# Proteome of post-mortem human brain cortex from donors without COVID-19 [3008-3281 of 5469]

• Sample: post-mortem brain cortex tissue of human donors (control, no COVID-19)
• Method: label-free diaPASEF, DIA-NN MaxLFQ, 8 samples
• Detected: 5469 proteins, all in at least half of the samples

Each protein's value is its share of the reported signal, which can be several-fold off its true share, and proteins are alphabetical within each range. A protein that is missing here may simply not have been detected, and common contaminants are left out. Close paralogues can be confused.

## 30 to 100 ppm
• ATP-binding cassette sub-family F member 1 (ABCF1)
• ATP-binding cassette sub-family F member 2 (ABCF2)
• Acyl-CoA-binding domain-containing protein 7 (ACBD7)
• Adhesion G protein-coupled receptor L1 (ADGRL1)
• Allograft inflammatory factor 1-like (AIF1L)
• Aldo-keto reductase family 7 member A3 (AKR7A3)
• Alpha-1,3/1,6-mannosyltransferase ALG2 (ALG2)
• AMP deaminase 3 (AMPD3)
• Ankyrin repeat domain-containing protein 29 (ANKRD29)
• Brefeldin A-inhibited guanine nucleotide-exchange protein 3 (ARFGEF3)
• Rho GTPase-activating protein 32 (ARHGAP32)
• ADP-ribosylation factor-like protein 6 (ARL6)
• cAMP-regulated phosphoprotein 19 (ARPP19)
• Aspartate beta-hydroxylase domain-containing protein 1 (ASPHD1)
• Tether containing UBX domain for GLUT4 (ASPSCR1)
• Phospholipid-transporting ATPase IB (ATP8A2)
• Apoptosis regulator BAX (BAX)
• 2-oxoisovalerate dehydrogenase subunit beta, mitochondrial (BCKDHB)
• Lys-63-specific deubiquitinase BRCC36 (BRCC3)
• VWFA and cache domain-containing protein 1 (CACHD1)
• Caldesmon (CALD1)
• F-actin-uncapping protein LRRC16A (CARMIL1)
• Probable cysteine--tRNA ligase, mitochondrial (CARS2)
• Coiled-coil domain-containing protein 22 (CCDC22)
• T-complex protein 1 subunit zeta-2 (CCT6B)
• Cell division cycle 5-like protein (CDC5L)
• Choline dehydrogenase, mitochondrial (CHDH)
• Chromogranin-A (CHGA)
• Charged multivesicular body protein 7 (CHMP7)
• Clustered mitochondria protein homolog (CLUH)
• Contactin-associated protein-like 4 (CNTNAP4)
• Contactin-associated protein-like 5 (CNTNAP5)
• Coenzyme Q-binding protein COQ10 homolog B, mitochondrial (COQ10B)
• 2-methoxy-6-polyprenyl-1,4-benzoquinol methylase, mitochondrial (COQ5)
• Carboxypeptidase D (CPD)
• Carboxypeptidase M (CPM)
• Cleavage and polyadenylation specificity factor subunit 6 (CPSF6)
• Carnitine O-palmitoyltransferase 2, mitochondrial (CPT2)
• CRACD-like protein (CRACDL)
• Protein disulfide isomerase CRELD1 (CRELD1)
• Casein kinase I isoform alpha (CSNK1A1)
• CTP synthase 1 (CTPS1)
• Plasma membrane ascorbate-dependent reductase CYBRD1 (CYBRD1)
• Cytohesin-3 (CYTH3)
• Disheveled-associated activator of morphogenesis 2 (DAAM2)
• Small ribosomal subunit protein mS29 (DAP3)
• Epithelial discoidin domain-containing receptor 1 (DDR1)
• ATP-dependent RNA helicase DDX42 (DDX42)
• DENN domain-containing protein 4B (DENND4B)
• Density-regulated protein (DENR)
• Desmin (DES)
• Diacylglycerol kinase zeta (DGKZ)
• DIS3-like exonuclease 2 (DIS3L2)
• Disks large-associated protein 2 (DLGAP2)
• Protein dpy-30 homolog (DPY30)
• Enoyl-CoA delta isomerase 2 (ECI2)
• Evolutionarily conserved signaling intermediate in Toll pathway, mitochondrial (ECSIT)
• Selenocysteine-specific elongation factor (EEFSEC)
• Egl nine homolog 1 (EGLN1)
• Eukaryotic translation initiation factor 3 subunit H (EIF3H)
• Eukaryotic translation initiation factor 3 subunit K (EIF3K)
• Eukaryotic translation initiation factor 3 subunit M (EIF3M)
• Eukaryotic translation initiation factor 4 gamma 3 (EIF4G3)
• Elongator complex protein 1 (ELP1)
• Bifunctional epoxide hydrolase 2 (EPHX2)
• Gastrotropin (FABP6)
• Protein FAM171B (FAM171B)
• F-box/LRR-repeat protein 15 (FBXL15)
• Flap endonuclease 1 (FEN1)
• RNA-binding protein FXR1 (FXR1)
• Glutamate decarboxylase 1 (GAD1)
• Guanidinoacetate N-methyltransferase (GAMT)
• Gigaxonin (GAN)
• Glycine amidinotransferase, mitochondrial (GATM)
• ADP-ribosylation factor-binding protein GGA3 (GGA3)
• Gamma-glutamyl hydrolase (GGH)
• Ganglioside GM2 activator (GM2A)
• Glutamate receptor ionotropic, delta-1 (GRID1)
• Metabotropic glutamate receptor 6 (GRM6)
• GSK3B-interacting protein (GSKIP)
• Maleylacetoacetate isomerase (GSTZ1)
• Potassium/sodium hyperpolarization-activated cyclic nucleotide-gated channel 1 (HCN1)
• Heat shock protein beta-6 (HSPB6)
• Heat shock protein beta-8 (HSPB8)
• Ubiquitin-like protein ISG15 (ISG15)
• Integrin beta-5 (ITGB5)
• Integrin beta-8 (ITGB8)
• Potassium voltage-gated channel subfamily A member 6 (KCNA6)
• UPF0606 protein KIAA1549 (KIAA1549)
• Kinesin-like protein KIF1B (KIF1B/KIF1A)
• Kinesin heavy chain isoform 5A (KIF5A)
• Importin subunit alpha-4 (KPNA3)
• KxDL motif-containing protein 1 (KXD1)
• Ragulator complex protein LAMTOR1 (LAMTOR1)
• Serine/threonine-protein kinase LMTK3 (LMTK3)
• Low-density lipoprotein receptor-related protein 1B (LRP1B)
• Leucine-rich repeat-containing protein 4B (LRRC4B)
• Leucine-rich repeat flightless-interacting protein 1 (LRRFIP1)
• Lanosterol synthase (LSS)
• Leucine zipper protein 1 (LUZP1)
• Leucine zipper transcription factor-like protein 1 (LZTFL1)
• ADP-ribose glycohydrolase MACROD1 (MACROD1)
• Protein mago nashi homolog (MAGOH/MAGOHB)
• Uroporphyrinogen-III synthase (Mgu)
• [F-actin]-monooxygenase MICAL3 (MICAL3)
• MICOS complex subunit MIC13 (MICOS13)
• Misshapen-like kinase 1 (MINK1)
• Myeloid leukemia factor 1 (MLF1)
• Methylmalonyl-CoA mutase, mitochondrial (MMUT)
• MOB kinase activator 1B (MOB1B)
• Protein MON2 homolog (MON2)
• Large ribosomal subunit protein mL37 (MRPL37)
• Small ribosomal subunit protein mS25 (MRPS25)
• Mitochondrial fission regulator 1-like (MTFR1L)
• Phosphatidylinositol-3-phosphate phosphatase MTMR7 (MTMR7)
• Serine/threonine-protein kinase mTOR (MTOR)
• Unconventional myosin-Ib (MYO1B)
• Unconventional myosin-Ie (MYO1E)
• N-alpha-acetyltransferase 15, NatA auxiliary subunit (NAA15)
• NADH dehydrogenase [ubiquinone] 1 subunit C1, mitochondrial (NDUFC1)
• Serine/threonine-protein kinase Nek7 (NEK7)
• Sialidase-3 (NEU3)
• Nuclear factor NF-kappa-B p105 subunit (NFKB1)
• NHS-like protein 2 (NHSL2)
• Neurolysin, mitochondrial (NLN)
• NLR family member X1 (NLRX1)
• Nucleolar and coiled-body phosphoprotein 1 (NOLC1)
• Nuclear protein localization protein 4 homolog (NPLOC4)
• Tudor-interacting repair regulator protein (NUDT16L1)
• Acyl-coenzyme A diphosphatase NUDT19 (NUDT19)
• Protein numb homolog (NUMB)
• Mitochondrial inner membrane protein OXA1L (OXA1L)
• Polyadenylate-binding protein 2 (PABPN1)
• Probable proline--tRNA ligase, mitochondrial (PARS2)
• Protein PBDC1 (PBDC1)
• Proliferating cell nuclear antigen (PCNA)
• Phosphorylase b kinase regulatory subunit beta (PHKB)
• Membrane-associated phosphatidylinositol transfer protein 1 (PITPNM1)
• Plasminogen receptor (KT) (PLGRKT)
• Perilipin-3 (PLIN3)
• Plexin-C1 (PLXNC1)
• Liprin-alpha-4 (PPFIA4)
• Peptidyl-prolyl cis-trans isomerase-like 3 (PPIL3)
• Protoporphyrinogen oxidase (PPOX)
• Serine/threonine-protein phosphatase 2A catalytic subunit alpha isoform (PPP2CA)
• Serine/threonine-protein phosphatase 6 regulatory subunit 2 (PPP6R2)
• Prolargin (PRELP)
• Exopolyphosphatase PRUNE1 (PRUNE1)
• Prostamide/prostaglandin F synthase (PRXL2B)
• 26S proteasome non-ATPase regulatory subunit 4 (PSMD4)
• Polypyrimidine tract-binding protein 2 (PTBP2)
• Tyrosine-protein phosphatase non-receptor type 5 (PTPN5)
• Ras-related protein Rab-8A (RAB8A)
• Rab GTPase-activating protein 1 (RABGAP1)
• Rap guanine nucleotide exchange factor 4 (RAPGEF4)
• RNA-binding protein 25 (RBM25)
• Regulator of chromosome condensation (RCC1)
• Retinol dehydrogenase 13 (RDH13)
• Reticulophagy regulator 2 (RETREG2)
• Reticulophagy regulator 3 (RETREG3)
• Oligoribonuclease, mitochondrial (REXO2)
• Regulator of G-protein signaling 12 (RGS12)
• Replication protein A 14 kDa subunit (RPA3)
• Ras-related GTP-binding protein A (RRAGA)
• Ribosomal L1 domain-containing protein 1 (RSL1D1)
• Protein SCO2 homolog, mitochondrial (SCO2)
• SEC23-interacting protein (SEC23IP)
• SERPINE1 mRNA-binding protein 1 (SERBP1)
• Serpin B9 (SERPINB9)
• Sedoheptulokinase (SHPK)
• Solute carrier family 22 member 17 (SLC22A17)
• Solute carrier family 22 member 23 (SLC22A23)
• Proton-coupled zinc antiporter SLC30A1 (SLC30A1)
• Solute carrier family 41 member 3 (SLC41A3)
• SWI/SNF complex subunit SMARCC2 (SMARCC2)
• SPARC-related modular calcium-binding protein 1 (SMOC1)
• U5 small nuclear ribonucleoprotein 40 kDa protein (SNRNP40)
• NHP2-like protein 1 (SNU13)
• Sphingosine kinase 2 (SPHK2)
• Testican-2 (SPOCK2)
• Sprouty-related, EVH1 domain-containing protein 1 (SPRED1)
• Sulfide:quinone oxidoreductase, mitochondrial (SQOR)
• FACT complex subunit SSRP1 (SSRP1)
• StAR-related lipid transfer protein 7, mitochondrial (STARD7)
• Signal transducer and activator of transcription 5B (STAT5B)
• Serine/threonine-protein kinase 38-like (STK38L)
• Syntaxin-16 (STX16)
• Syntaxin-4 (STX4)
• Syntaxin-binding protein 3 (STXBP3)
• Succinate--CoA ligase [GDP-forming] subunit beta, mitochondrial (SUCLG2)
• Synaptogyrin-2 (SYNGR2)
• Serine/threonine-protein kinase TBK1 (TBK1)
• Transcription elongation factor A protein-like 3 (TCEAL3)
• Dimethyladenosine transferase 1, mitochondrial (TFB1M)
• Transferrin receptor protein 1 (TFRC)
• Protein-glutamine gamma-glutamyltransferase 2 (TGM2)
• Thrombospondin-1 (THBS1)
• Thiamine-triphosphatase (THTPA)
• Thymocyte nuclear protein 1 (THYN1)
• Transportin-3 (TNPO3)
• Tensin-1 (TNS1)
• E3 ubiquitin-protein ligase TRIM32 (TRIM32)
• Tripartite motif-containing protein 46 (TRIM46)
• Thymidine phosphorylase (TYMP)
• NEDD8-conjugating enzyme UBE2F (UBE2F)
• Ubiquitin-conjugating enzyme E2 H (UBE2H)
• Ubiquitin domain-containing protein 2 (UBTD2)
• Vesicle-associated membrane protein 7 (VAMP7)
• Intermembrane lipid transfer protein VPS13D (VPS13D)
• von Willebrand factor A domain-containing protein 5A (VWA5A)
• von Willebrand factor (VWF)
• WD repeat domain phosphoinositide-interacting protein 4 (WDR45)
• Y-box-binding protein 3 (YBX3/YBX1/YBX2)
• CAAX prenyl protease 1 homolog (ZMPSTE24)

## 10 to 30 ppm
• Adenylate cyclase type 1 (ADCY1)
• Rho GTPase-activating protein 39 (ARHGAP39)
• Rho GTPase-activating protein 5 (ARHGAP5)
• BSD domain-containing protein 1 (BSDC1)
• Multifunctional protein CAD (CAD)
• Caveolae-associated protein 2 (CAVIN2)
• Coiled-coil and C2 domain-containing protein 1B (CC2D1B)
• Inhibitor of nuclear factor kappa-B kinase subunit alpha (CHUK)
• Coronin-7 (CORO7)
• Oxygen-dependent coproporphyrinogen-III oxidase, mitochondrial (CPOX)
• Cathepsin Z (CTSZ)
• ATP synthase subunit s, mitochondrial (DMAC2L)
• Elongator complex protein 3 (ELP3)
• Endoplasmic reticulum aminopeptidase 1 (ERAP1)
• F-box only protein 3 (FBXO3)
• Glutathione hydrolase 1 proenzyme (GGT1)
• ARF GTPase-activating protein GIT2 (GIT2)
• Gasdermin-E (GSDME)
• HBS1-like protein (HBS1L)
• Histone deacetylase 2 (HDAC2)
• Hepatoma-derived growth factor-related protein 3 (HDGFL3)
• (3R)-3-hydroxyacyl-CoA dehydrogenase (HSD17B8)
• E3 ubiquitin-protein ligase Itchy homolog (ITCH)
• Integrin alpha-1 (ITGA1)
• Katanin p80 WD40 repeat-containing subunit B1 (KATNB1)
• BTB/POZ domain-containing protein KCTD21 (KCTD21)
• Mast/stem cell growth factor receptor Kit (KIT)
• Importin subunit alpha-6 (KPNA5/KPNA6/KPNA1)
• Kinectin (KTN1)
• Leucine-rich repeat transmembrane neuronal protein 3 (LRRTM3)
• E3 ubiquitin-protein ligase LRSAM1 (LRSAM1)
• U6 snRNA-associated Sm-like protein LSm6 (LSM6)
• Lymphatic vessel endothelial hyaluronic acid receptor 1 (LYVE1)
• m-AAA protease-interacting protein 1, mitochondrial (MAIP1)
• Ubiquitin carboxyl-terminal hydrolase MINDY-1 (MINDY1)
• Molybdenum cofactor biosynthesis protein 1 (MOCS1)
• Large ribosomal subunit protein uL22m (MRPL22)
• Large ribosomal subunit protein uL29m (MRPL47)
• Cytochrome c oxidase subunit 1 (MT-CO1)
• Alpha-parvin (PARVA)
• Protocadherin-10 (PCDH10)
• Neuroendocrine convertase 1 (PCSK1)
• Phagosome assembly factor 1 (PHAF1)
• E3 ubiquitin-protein ligase PPP1R11 (PPP1R11)
• Protein phosphatase 1 regulatory subunit 12C (PPP1R12C)
• Proline-rich transmembrane protein 1 (PRRT1)
• Ras-related protein Rab-1B (RAB1B)
• Superkiller complex protein 8 (SKIC8)
• Long-chain fatty acid transport protein 1 (SLC27A1)
• Sodium-dependent proline transporter (SLC6A7)
• SNARE-associated protein Snapin (SNAPIN)
• Sorting nexin-15 (SNX15)
• VPS10 domain-containing receptor SorCS2 (SORCS2)
• Signal peptidase complex subunit 3 (SPCS3)
• DNA topoisomerase 2-beta (TOP2B)
• Tubulin--tyrosine ligase-like protein 12 (TTLL12)
• Ubiquitin-like protein 3 (UBL3)
• Vesicle transport protein USE1 (USE1)
• WD repeat-containing protein 82 (WDR82)
• Palmitoyltransferase ZDHHC20 (ZDHHC20)